## MGAL_10B082109 (propionyl-CoA carboxylase) in Mytilus galloprovincialis

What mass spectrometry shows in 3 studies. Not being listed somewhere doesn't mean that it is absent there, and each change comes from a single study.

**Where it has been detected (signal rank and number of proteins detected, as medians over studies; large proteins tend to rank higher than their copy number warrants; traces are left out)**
- hemocytes; no. 680 of 1100 (1 study)
- gill; no. 1600 of 3600 (1 study)
- oocytes; no. 1400 of 2700 (1 study)